## PF14_0366 – DNA primase small subunit in Plasmodium falciparum

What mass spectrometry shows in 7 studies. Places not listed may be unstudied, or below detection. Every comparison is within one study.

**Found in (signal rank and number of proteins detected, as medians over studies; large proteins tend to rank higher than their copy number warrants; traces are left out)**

* stage V gametocytes; no. 310 of 2300 (1 study)
* ookinetes; no. 280 of 1400 (1 study)
* gametocytes; no. 650 of 3300 (2 studies, 450 to 840)
* asexual blood stage (Plasmodium falciparum with Homo sapiens); no. 1300 of 5900 (1 study)
* cultured cells; no. 1200 of 3800 (2 studies, 760 to 1700)

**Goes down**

* Plasmodium falciparum parasites in cultured human red blood cells, whole cell lysate; GID1 knockout vs wild type: 2x (n=5)
* Plasmodium falciparum parasites in cultured human red blood cells, whole cell lysate; GID2 knockout vs wild type: 2.3x (n=5)
* Plasmodium falciparum IGP2 gametocytes in cultured human red blood cells; DPL deletion vs wild type, day 6: 1.7x (n=4)
* Plasmodium falciparum IGP2 gametocytes in cultured human red blood cells; DPL deletion vs wild type, day 9: 1.7x (n=4)
* Plasmodium falciparum IGP2 gametocytes in cultured human red blood cells; DPL deletion vs wild type, day 12: 3.2x (n=4)

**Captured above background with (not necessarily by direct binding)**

* streptavidin pull-downs from schizont-stage Plasmodium falciparum NF54 parasites cultured in human erythrocytes; PfSAMS-GFP-BirA pull-down vs wild-type NF54 control pull-down: 3.1x (n=3)